GEO07442p1 (PDCD-5), Drosophila melanogaster

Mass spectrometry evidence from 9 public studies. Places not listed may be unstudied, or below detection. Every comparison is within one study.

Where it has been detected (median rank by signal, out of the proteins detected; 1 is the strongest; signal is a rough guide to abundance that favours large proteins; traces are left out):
• testis: rank 900 of 5700 (1 study)
• embryo: rank 690 of 1600 (1 study)
• S2 cells: rank 680 of 1400 (1 study)
• S2 cells (Drosophila melanogaster with Cricket paralysis virus): rank 690 of 1400 (1 study)
• S2R+ cells: rank 1800 of 4200 (1 study)
• head: rank 3000 of 4600 (2 studies, 2500 to 3500)

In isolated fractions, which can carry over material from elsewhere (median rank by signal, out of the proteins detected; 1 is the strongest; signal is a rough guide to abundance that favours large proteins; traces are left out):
• L2-4 cells, soluble nuclear extract: rank 820 of 3800 (1 study)
• L2-4 cells, chromatin: rank 930 of 3400 (1 study)

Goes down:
• POLγ exonuclease-deficient mtDNA mutator vs tamas wild-type control [fat body of third instar Drosophila melanogaster larvae]: 1.5× (n=4)
• P. entomophila infection (6 h) vs uninfected [dissected guts of adult male Drosophila melanogaster]: 2.4× (n=5)
• P. entomophila infection (16 h) vs uninfected [dissected guts of adult female Drosophila melanogaster]: 2× (n=5)